Rattus norvegicus Mitochondrial coenzyme A transporter SLC25A42 (Slc25a42) [P0C546]

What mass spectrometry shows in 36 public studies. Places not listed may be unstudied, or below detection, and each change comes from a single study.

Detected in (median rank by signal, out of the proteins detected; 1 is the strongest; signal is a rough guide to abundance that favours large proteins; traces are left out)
left ventricle; #1200 of 5400 (1 study)
right ventricle; #1200 of 5300 (1 study)
heart ventricle; #820 of 2100 (1 study)
heart; #1300 of 4400 (7 studies, 660 to 2600)
kidney tubules; #1700 of 5900 (1 study)
right atrium; #1800 of 5700 (1 study)
left atrium; #1800 of 5600 (1 study)
heart left ventricle; #1500 of 3300 (4 studies, 1100 to 1500)
liver; #1700 of 3500 (10 studies, middle half 1400 to 2000)
kidney; #2800 of 7300 (3 studies, 1900 to 3700)
glomerulus; #2700 of 6200 (1 study)
lateral septum; #2300 of 3800 (1 study)
cerebral cortex; #2400 of 3900 (1 study)
frontal cortex; #3200 of 6700 (1 study)
hippocampus; #3500 of 8000 (3 studies, 2100 to 3600)
nucleus accumbens; #3000 of 5900 (2 studies, 2800 to 3300)
neurointermediate lobe of pituitary; #3900 of 7400 (2 studies, 3700 to 4100)
INS-1E cells; #6300 of 10000 (1 study)

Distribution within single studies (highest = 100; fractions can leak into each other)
left ventricle 100, right ventricle 91, right atrium 38, left atrium 37

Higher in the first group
membrane-enriched fraction of rat L6 myoblast cell line differentiated into myotubes; 3 days of differentiation vs undifferentiated myoblasts: 1.3× (n=3)
membrane-enriched fraction of rat L6 myoblast cell line differentiated into myotubes; 7-day myotubes vs undifferentiated myoblasts: 1.8× (n=3)

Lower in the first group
neonatal rat ventricular myocytes in culture; Tbx18 transduction vs GFP transduction: 1.8× (n=5)

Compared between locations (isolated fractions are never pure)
Rattus norvegicus INS-1E cells; membrane fraction vs total lysate: 2.5× higher (n=3)
Rattus norvegicus; tubules vs glomeruli, after ex vivo perifusion: 2.6× higher (n=3)
heart tissue of rats; left atrium vs left ventricle: 2.3× lower (n=3)
heart tissue of rats; right atrium vs right ventricle: 2.4× lower (n=3)